== Atp5mg, ATP synthase F(0) complex subunit g, mitochondrial in Mus musculus (entries 1 to 245 of 491) ==

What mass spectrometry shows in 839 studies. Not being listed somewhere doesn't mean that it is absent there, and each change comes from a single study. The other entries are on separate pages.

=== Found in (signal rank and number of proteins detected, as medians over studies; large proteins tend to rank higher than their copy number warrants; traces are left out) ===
* brain endothelial cells	no. 33 of 4900 (4 studies, 12 to 330)
* intestinal epithelial cells	no. 70 of 7300 (1 study)
* muscle-tendon junction	no. 49 of 3400 (1 study)
* dorsal root ganglion	no. 84 of 7900 (3 studies, 79 to 1500)
* γδT17 cells	no. 97 of 6100 (1 study)
* aortic root	no. 70 of 2400 (1 study)
* mini-oocytes	no. 140 of 6000 (1 study)
* liver-recruited macrophages	no. 120 of 4600 (1 study)
* brainstem	no. 110 of 3300 (1 study)
* left ventricle	no. 140 of 4700 (6 studies, 62 to 520)
* heart infarct border zone	no. 110 of 2900 (1 study)
* right ventricle	no. 150 of 4800 (4 studies, 100 to 210)
* hematopoietic progenitor cells	no. 170 of 6600 (1 study)
* corpus callosum	no. 160 of 5100 (2 studies, 140 to 180)
* J774A.1 cells	no. 180 of 5900 (1 study)
* skeletal muscle fibers	no. 92 of 1500 (3 studies, 39 to 110)
* left atrium	no. 190 of 5300 (2 studies, 92 to 280)
* gonadal white adipocytes	no. 240 of 7600 (1 study)
* right atrium	no. 210 of 5500 (2 studies, 110 to 310)
* astrocytes	no. 240 of 6800 (2 studies, 59 to 410)
* somatosensory cortex	no. 45 of 250 (1 study)
* gastrocnemius muscle	no. 160 of 2700 (7 studies, 110 to 280)
* intestinal crypts	no. 200 of 3800 (2 studies, 82 to 310)
* calvarial osteoblasts	no. 220 of 4800 (1 study)
* heart	no. 190 of 3400 (38 studies, middle half 110 to 320)
* intestinal villus	no. 110 of 1000 (1 study)
* BMA3.1A7 cells	no. 280 of 5500 (1 study)
* intestinal crypt (Paneth cell-enriched)	no. 120 of 1000 (1 study)
* cerebral microvessels	no. 180 of 2300 (1 study)
* quadriceps muscle	no. 220 of 3100 (3 studies, 62 to 620)
* gastric epithelial cells	no. 260 of 4400 (1 study)
* cultured microglia	no. 350 of 7000 (1 study)
* hypothalamus	no. 290 of 5000 (8 studies, middle half 190 to 460)
* thoracic aorta	no. 370 of 7900 (1 study)
* soleus muscle	no. 220 of 2700 (9 studies, middle half 190 to 260)
* pluripotent stem cells	no. 360 of 7000 (1 study)
* cecal submucosal edema	no. 200 of 2100 (1 study)
* heart left ventricle	no. 220 of 2500 (8 studies, middle half 170 to 500)
* circle of Willis	no. 280 of 4000 (1 study)
* MEF cells	no. 320 of 5100 (1 study)
* primary hepatocytes	no. 330 of 4900 (2 studies, 130 to 520)
* Purkinje cells	no. 240 of 2600 (1 study)
* triceps brachii muscle	no. 210 of 2000 (1 study)
* muscle stem cells	no. 360 of 5900 (2 studies, 330 to 400)
* skeletal muscle	no. 270 of 3200 (17 studies, middle half 120 to 520)
* tibialis anterior muscle	no. 210 of 1900 (4 studies, 140 to 260)
* Neuro-2a cells	no. 360 of 5200 (4 studies, 31 to 690)
* CGR8 cells	no. 390 of 6000 (1 study)
* small cell lung cancer cells	no. 380 of 5700 (1 study)
* MIN6 cells	no. 390 of 5600 (2 studies, 250 to 530)
* intestinal smooth muscle	no. 160 of 960 (1 study)
* stomach	no. 460 of 7700 (3 studies, 280 to 540)
* superior mesenteric artery	no. 260 of 2400 (1 study)
* kidney	no. 370 of 4800 (28 studies, middle half 200 to 530)
* cerebellum	no. 320 of 3500 (10 studies, middle half 220 to 460)
* peritoneal macrophages	no. 460 of 6800 (1 study)
* small intestine epithelium	no. 370 of 4200 (2 studies, 130 to 610)
* GT1-7 cells	no. 350 of 3700 (1 study)
* extensor digitorum longus muscle	no. 340 of 3400 (2 studies, 290 to 380)
* Hoxb8-derived macrophages	no. 420 of 5100 (2 studies, 220 to 630)
* splenic red pulp macrophages	no. 480 of 6400 (1 study)
* mixed forebrain culture	no. 350 of 3300 (1 study)
* small intestine	no. 470 of 6000 (2 studies, 360 to 580)
* pancreatic cancer organoids	no. 430 of 5100 (1 study)
* motor cortex	no. 280 of 2100 (1 study)
* striatum	no. 350 of 3200 (8 studies, middle half 260 to 470)
* pancreas	no. 530 of 7400 (2 studies, 320 to 740)
* cortical neurons	no. 430 of 4900 (9 studies, middle half 290 to 910)
* immortalized bone marrow-derived macrophages	no. 410 of 4300 (4 studies, 180 to 550)
* primary myoblasts	no. 460 of 5000 (2 studies, 220 to 700)
* rectus femoris muscle	no. 330 of 2700 (1 study)
* intestinal organoids	no. 440 of 4600 (3 studies, 140 to 890)
* jejunum	no. 490 of 5400 (3 studies, 310 to 730)
* inhibitory forebrain neurons	no. 410 of 3800 (1 study)
* hippocampus	no. 430 of 4000 (44 studies, middle half 250 to 610)
* activated splenocytes	no. 490 of 5000 (1 study)
* proximal colon	no. 530 of 5900 (1 study)
* C2C12 myotubes	no. 500 of 5400 (2 studies, 450 to 560)
* spinal cord stem cell cultures	no. 480 of 4900 (1 study)
* oocytes and preimplantation embryos	no. 360 of 2600 (1 study)
* muscle	no. 330 of 2200 (2 studies, 240 to 410)
* cultured hippocampal neurons	no. 470 of 4400 (1 study)
* distal colon	no. 550 of 6000 (1 study)
* frontal cortex	no. 390 of 2800 (2 studies, 92 to 680)
* neuroblastoma tumor	no. 660 of 8200 (2 studies, 650 to 680)
* bone marrow inflammatory monocytes	no. 600 of 6700 (1 study)
* spinal cord	no. 420 of 3300 (6 studies, 110 to 920)
* Y1 cells	no. 430 of 3400 (1 study)
* paw skin	no. 620 of 6900 (2 studies, 290 to 950)
* fetal liver HSPCs	no. 460 of 3800 (1 study)
* cerebral cortex	no. 520 of 4400 (16 studies, middle half 370 to 790)
* brain	no. 570 of 5200 (40 studies, middle half 350 to 1000)
* pancreatic epithelial cells	no. 580 of 5400 (1 study)
* retina	no. 440 of 3100 (15 studies, middle half 330 to 1100)
* kidney cortex	no. 330 of 1700 (2 studies, 320 to 350)
* hepatoma cells	no. 740 of 8600 (1 study)
* liver	no. 540 of 4500 (87 studies, middle half 340 to 970)
* AML12 cells	no. 610 of 5600 (2 studies, 280 to 940)
* hepatocytes	no. 510 of 3900 (5 studies, 170 to 1300)
* adipose tissue	no. 670 of 6500 (1 study)
* kidney (Mus musculus with Mouse kidney parvovirus)	no. 380 of 2100 (1 study)
* large intestine	no. 720 of 7300 (1 study)
* cardiomyocytes	no. 340 of 1600 (4 studies, 120 to 540)
* ileum	no. 670 of 6100 (1 study)
* C2C12 cells	no. 670 of 6100 (2 studies, 630 to 700)
* sperm	no. 560 of 4200 (3 studies, 560 to 1000)
* bEnd.3 cells	no. 630 of 5300 (2 studies, 240 to 1000)
* hippocampal neurons	no. 760 of 7300 (2 studies, 150 to 1400)
* embryonic cerebral cortex	no. 710 of 6200 (2 studies, 420 to 1000)
* prostate	no. 510 of 3100 (2 studies, 440 to 570)
* KP-1 cells	no. 550 of 3600 (1 study)
* cecum	no. 600 of 4200 (1 study)
* cortical cultures	no. 600 of 4200 (1 study)
* spinal cord macrophages	no. 860 of 8400 (1 study)
* ventral tegmental area	no. 540 of 3200 (1 study)
* cortical cultures (Mus musculus with Human alphaherpesvirus 1)	no. 600 of 4100 (1 study)
* microglia	no. 730 of 6000 (9 studies, middle half 480 to 830)
* marginal zone B cells	no. 680 of 4900 (1 study)
* splenic marginal zone B cells	no. 680 of 4900 (1 study)
* sciatic nerve	no. 790 of 6400 (5 studies, 150 to 1700)
* hippocampal slice culture	no. 420 of 1800 (1 study)
* medial forebrain bundle	no. 380 of 1500 (1 study)
* subcutaneous white adipose tissue	no. 780 of 6100 (3 studies, 760 to 990)
* bone marrow-derived macrophages (Mus musculus with Mycobacterium avium)	no. 460 of 2100 (1 study)
* Th17 cells	no. 680 of 4600 (2 studies, 440 to 920)
* bone marrow	no. 670 of 4400 (4 studies, 480 to 960)
* RAW264.7 cells	no. 700 of 4900 (5 studies, 270 to 1300)
* small mesenteric artery	no. 330 of 1100 (1 study)
* osteoclasts	no. 590 of 3400 (1 study)
* hippocampal CA pyramidal cell layer	no. 620 of 3800 (1 study)
* KPK cells	no. 610 of 3700 (1 study)
* thymus	no. 900 of 7800 (3 studies, 290 to 1100)
* caudate putamen	no. 390 of 1500 (1 study)
* spleen	no. 860 of 7000 (10 studies, middle half 490 to 1400)
* cortex	no. 660 of 4200 (3 studies, 370 to 2200)
* CD8+ T cells	no. 830 of 6500 (14 studies, middle half 480 to 1200)
* pancreatic cancer cells	no. 880 of 7100 (1 study)
* cancer-associated fibroblasts	no. 780 of 5500 (1 study)
* kidney tubules	no. 810 of 6100 (2 studies, 480 to 1200)
* cortical GFP-negative cells	no. 660 of 3900 (2 studies, 650 to 670)
* nucleus accumbens	no. 430 of 1700 (4 studies, 380 to 740)
* oocytes	no. 630 of 3600 (5 studies, 220 to 2500)
* IMG microglial cells	no. 930 of 7700 (2 studies, 470 to 1400)
* trachea	no. 380 of 1300 (1 study)
* embryonic stem cells	no. 770 of 5000 (25 studies, middle half 490 to 1700)
* MutuDC cells	no. 880 of 6400 (1 study)
* abscess interface (Mus musculus with Staphylococcus aureus)	no. 520 of 2200 (1 study)
* submandibular gland	no. 690 of 3900 (1 study)
* bone marrow-derived macrophages	no. 670 of 3600 (13 studies, middle half 380 to 1200)
* granulosa cells	no. 640 of 3200 (1 study)
* middle cerebral artery	no. 370 of 1100 (1 study)
* embryonic heart ventricle	no. 260 of 500 (1 study)
* ventral mesencephalon	no. 440 of 1500 (1 study)
* epididymal white adipose tissue	no. 790 of 4600 (4 studies, 750 to 3100)
* back skin dermis	no. 500 of 1900 (1 study)
* glomerulus	no. 760 of 4200 (5 studies, 250 to 1300)
* bone marrow monocytes	no. 750 of 4100 (1 study)
* BV-2 cells	no. 910 of 6000 (5 studies, 280 to 1400)
* Hoxb8-derived neutrophils	no. 740 of 3900 (1 study)
* suprachiasmatic nucleus	no. 460 of 1500 (1 study)
* colon epithelium (Mus musculus with Citrobacter rodentium)	no. 950 of 6300 (1 study)
* tendon	no. 650 of 3000 (2 studies, 190 to 1100)
* activated B cells	no. 1100 of 7800 (2 studies, 890 to 1200)
* embryonic fibroblasts	no. 920 of 5900 (24 studies, middle half 670 to 1200)
* ear dermis	no. 530 of 2000 (1 study)
* preosteoclasts	no. 900 of 5600 (1 study)
* cardiac outflow tract	no. 960 of 6200 (1 study)
* dentate gyrus	no. 760 of 3800 (2 studies, 220 to 1300)
* colon	no. 730 of 3400 (11 studies, middle half 600 to 1300)
* LM3 cells	no. 950 of 5800 (1 study)
* gonadal adipose tissue	no. 1000 of 6400 (1 study)
* hippocampal graft (Homo sapiens with Mus musculus)	no. 1100 of 7600 (1 study)
* CD4+ T cells	no. 1000 of 6600 (8 studies, middle half 790 to 1500)
* cytotoxic T cells	no. 1000 of 6600 (5 studies, 860 to 1300)
* Hoxb8 progenitor cells	no. 890 of 4800 (1 study)
* flexor digitorum brevis muscle	no. 530 of 1700 (1 study)
* preCFU-E bone marrow progenitors	no. 860 of 4400 (1 study)
* aorta	no. 830 of 4000 (4 studies, 560 to 1600)
* subcutaneous adipose tissue	no. 1000 of 6200 (2 studies, 810 to 1300)
* primary neurons	no. 1300 of 9200 (1 study)
* pancreatic islets	no. 1000 of 5700 (6 studies, 280 to 1500)
* lung	no. 1000 of 5800 (17 studies, middle half 680 to 2200)
* intestine	no. 1000 of 6000 (4 studies, 600 to 1500)
* round spermatids	no. 1100 of 6100 (2 studies, 180 to 1900)
* mast cells	no. 1100 of 6600 (1 study)
* immortalized macrophages	no. 800 of 3400 (2 studies, 500 to 1100)
* dentate gyrus granule cell layer	no. 840 of 3700 (1 study)
* back skin	no. 830 of 3600 (1 study)
* medial prefrontal cortex	no. 680 of 2400 (1 study)
* somites	no. 1200 of 7500 (1 study)
* kidney abscess (Mus musculus with Staphylococcus aureus)	no. 660 of 2100 (1 study)
* testis	no. 1000 of 5200 (7 studies, 650 to 2300)
* reprogrammed hepatocytes	no. 900 of 3800 (1 study)
* late 2-cell embryo	no. 1100 of 5200 (2 studies, 760 to 1400)
* full-grown oocytes	no. 900 of 3800 (2 studies, 370 to 1400)
* bone marrow stromal cells	no. 420 of 800 (1 study)
* spleen B cells	no. 1200 of 5900 (2 studies, 920 to 1400)
* EpH4 cells	no. 660 of 1800 (1 study)
* blood progenitor cells	no. 1400 of 8300 (1 study)
* colon enterocytes	no. 610 of 1500 (1 study)
* colon epithelial cells	no. 1100 of 4700 (5 studies, 210 to 4500)
* bone marrow pro/pre-B cells	no. 1000 of 4200 (1 study)
* anterior presomitic mesoderm	no. 1400 of 7500 (1 study)
* cortico-hippocampal neurons	no. 980 of 3800 (1 study)
* neural retina	no. 1300 of 6200 (2 studies, 870 to 1600)
* olfactory bulb	no. 900 of 3200 (2 studies, 450 to 1400)
* gastruloids	no. 1100 of 5000 (1 study)
* fibroblasts	no. 1300 of 6400 (2 studies, 860 to 1700)
* morula	no. 1000 of 4300 (2 studies, 950 to 1200)
* sublingual gland	no. 1000 of 3900 (1 study)
* cortical thymic epithelial cells	no. 870 of 2900 (1 study)
* naive CD4+ T cells	no. 770 of 2300 (2 studies, 600 to 950)
* brown adipose tissue	no. 1100 of 4300 (11 studies, middle half 540 to 1200)
* Pfa1 cells	no. 1000 of 4100 (1 study)
* Pfa1 embryonic fibroblasts	no. 710 of 1900 (1 study)
* bone marrow-derived dendritic cells (Mus musculus with Murine coronavirus)	no. 830 of 2600 (1 study)
* embryo	no. 1200 of 5400 (2 studies, 1100 to 1300)
* skin	no. 870 of 2600 (4 studies, 380 to 1800)
* alveolar macrophages	no. 1100 of 4000 (1 study)
* late 1-cell embryo	no. 1300 of 5200 (2 studies, 830 to 1700)
* visceral adipose tissue	no. 1400 of 6300 (2 studies, 970 to 1800)
* pericytes	no. 1200 of 5000 (1 study)
* pre-B cells	no. 970 of 3100 (1 study)
* colon absorptive progenitor cells	no. 710 of 1600 (1 study)
* 3T3-L1 adipocytes	no. 950 of 3000 (1 study)
* 4-cell embryo	no. 1100 of 3600 (2 studies, 770 to 1300)
* thalamus	no. 1300 of 5200 (2 studies, 380 to 2200)
* CT26 cells	no. 820 of 2100 (1 study)
* Ba/F3 cells	no. 1300 of 4900 (3 studies, 990 to 1600)
* lung adenocarcinoma cells	no. 1300 of 5500 (1 study)
* calvaria	no. 1200 of 4600 (1 study)
* NIH-3T3 cells	no. 1200 of 4600 (8 studies, middle half 580 to 2000)
* prefrontal cortex	no. 1400 of 5600 (4 studies, 570 to 2500)
* natural killer cells	no. 1200 of 4600 (2 studies, 220 to 2200)
* preMegE bone marrow progenitors	no. 1200 of 4200 (1 study)
* lung tumor	no. 1300 of 5000 (2 studies, 1200 to 1400)
* forepaw	no. 1100 of 3500 (1 study)
* lens	no. 1000 of 3100 (2 studies, 780 to 1300)
* pelvis	no. 1500 of 6100 (1 study)
* pancreatic ductal adenocarcinoma xenograft (Homo sapiens with Mus musculus)	no. 1000 of 2800 (1 study)
* monocytic MDSCs	no. 840 of 1900 (1 study)
* colon (Mus musculus with Citrobacter rodentium)	no. 1400 of 4700 (1 study)
* 8-cell embryo	no. 1300 of 3900 (2 studies, 1200 to 1300)
* MII oocytes	no. 1400 of 5200 (3 studies, 890 to 1600)
* posterior presomitic mesoderm	no. 1700 of 7400 (1 study)